Title: Ionizing irradiation versus unirradiated: phosphoproteome of RICTOR-knockdown human ACHN renal carcinoma cells

RICTOR is the core scaffold of mTORC2, which phosphorylates AKT, SGK1 and PKC kinases and has been implicated in the DNA damage response. ACHN renal carcinoma cells with stable shRNA knockdown of RICTOR were irradiated and compared with unirradiated knockdown cells. The sampling time after irradiation is not specified. Phosphopeptides were enriched on TiO2 and measured label-free.

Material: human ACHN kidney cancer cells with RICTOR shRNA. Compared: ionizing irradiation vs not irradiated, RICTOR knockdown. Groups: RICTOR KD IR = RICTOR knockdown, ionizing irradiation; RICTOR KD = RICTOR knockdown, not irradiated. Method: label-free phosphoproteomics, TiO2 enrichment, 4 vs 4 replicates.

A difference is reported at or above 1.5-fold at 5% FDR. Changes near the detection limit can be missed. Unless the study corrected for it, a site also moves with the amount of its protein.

Of 6536 phosphorylation sites compared, 22 were higher and 17 lower in “RICTOR KD IR” than in “RICTOR KD”.

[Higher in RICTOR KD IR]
- ABCC4 T646 – ATP-binding cassette sub-family C member 4 [O15439] | 30-fold, 3/3 agree
- SPTBN1 S2165 – Spectrin beta chain, non-erythrocytic 1 [Q01082] | 26-fold, 4/4 agree
- SIPA1L1 S1549 – Signal-induced proliferation-associated 1-like protein 1 [O43166] | 15-fold, 2/2 agree
- GINS2 S182 – DNA replication complex GINS protein PSF2 [Q9Y248] | 14-fold, 3/3 agree
- CCNH T315 – Cyclin-H [P51946] | 13-fold, 3/3 agree
- LEMD3 S140 – Inner nuclear membrane protein Man1 [Q9Y2U8] | 13-fold, 2/2 agree
- ZDHHC5 S425 – Palmitoyltransferase ZDHHC5 [Q9C0B5] | 13-fold, 3/3 agree
- PHACTR4 S464 – Phosphatase and actin regulator 4 [Q8IZ21] | 12-fold, 3/3 agree
- APBA3 S11 – Amyloid-beta A4 precursor protein-binding family A member 3 [O96018] | 11-fold, 4/4 agree
- CCDC82 S131 – Coiled-coil domain-containing protein 82 [Q8N4S0] | 10-fold, 4/4 agree
- SKA3 S119 – Spindle and kinetochore-associated protein 3 [Q8IX90] | 6.8-fold, 3/3 agree
- TNS2 S832 – Tensin-2 [Q63HR2] | 6.8-fold, 3/3 agree
- EIF4EBP1 S112 – Eukaryotic translation initiation factor 4E-binding protein 1 [Q13541] | 6.7-fold, 3/3 agree
- TNS2 S830 – Tensin-2 [Q63HR2] | 6.5-fold, 2/2 agree
- ARHGEF5 S1126 – Rho guanine nucleotide exchange factor 5 [Q12774] | 6.1-fold, 4/4 agree
- TFE3 S556 – Transcription factor E3 [P19532] | 5.5-fold, 3/3 agree
- MCM6 S13 – DNA replication licensing factor MCM6 [Q14566] | 4.3-fold, 3/3 agree
- BRCA1 S1524 – Breast cancer type 1 susceptibility protein [P38398] | 4-fold, 4/4 agree
- CDKN1B S140 – Cyclin-dependent kinase inhibitor 1B [P46527] | 4-fold, 4/4 agree
- ATAD2 S1243 – ATPase family AAA domain-containing protein 2 [Q6PL18] | 3.5-fold, 4/4 agree
- CBX3 S176 – Chromobox protein homolog 3 [Q13185] | 2.7-fold, 3/3 agree
- BCLAF1 S183 – Bcl-2-associated transcription factor 1 [Q9NYF8] | 2.2-fold, 4/4 agree

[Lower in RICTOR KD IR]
- F11R Y280 – Junctional adhesion molecule A [Q9Y624] | 33-fold, 3/3 agree
- RPS6 S236 – Small ribosomal subunit protein eS6 [P62753] | 21-fold, 3/3 agree
- FBXO4 T10 – F-box only protein 4 [Q9UKT5] | 15-fold, 2/2 agree
- ATF7 T51 – Cyclic AMP-dependent transcription factor ATF-7 [P17544] | 9-fold, 3/3 agree
- MCRIP1 S21 – Mapk-regulated corepressor-interacting protein 1 [C9JLW8] | 7.8-fold, 2/2 agree
- PPP6R1 S531 – Serine/threonine-protein phosphatase 6 regulatory subunit 1 [Q9UPN7] | 6.5-fold, 2/2 agree
- ARFGAP1 S343 – ADP-ribosylation factor GTPase-activating protein 1 [Q8N6T3] | 5.7-fold, 2/2 agree
- LMNB1 S23 – Lamin-B1 [P20700] | 5.2-fold, 3/3 agree
- AHCTF1 S2222 and/or S2226 – Protein ELYS [Q8WYP5] | 4.6-fold, 2/2 agree
- SRRM2 S1727 and/or S1729 and/or S1731 – Serine/arginine repetitive matrix protein 2 [Q9UQ35] | 4.2-fold, 3/3 agree
- LEMD3 S187 – Inner nuclear membrane protein Man1 [Q9Y2U8] | 3.9-fold, 3/3 agree
- LMNB1 T19 – Lamin-B1 [P20700] | 3.6-fold, 3/3 agree
- TMPO T355 – Lamina-associated polypeptide 2, isoforms beta/gamma [P42167] | 3.3-fold, 3/3 agree
- NOLC1 T607 – Nucleolar and coiled-body phosphoprotein 1 [Q14978] | 2.9-fold, 4/4 agree
- NOLC1 T610 – Nucleolar and coiled-body phosphoprotein 1 [Q14978] | 2.8-fold, 4/4 agree
- PTPN13 S1229 – Tyrosine-protein phosphatase non-receptor type 13 [Q12923] | 2.8-fold, 4/4 agree
- PTPN13 S1232 – Tyrosine-protein phosphatase non-receptor type 13 [Q12923] | 2.4-fold, 4/4 agree

BRCA1 S1524, CBX3 S176 and GINS2 S182 are higher. Translation-control sites also shift: RPS6 S236 is lower and EIF4EBP1 S112 is higher. Several nuclear lamina sites are lower, on LMNB1 (S23, T19), LEMD3 S187 and TMPO T355.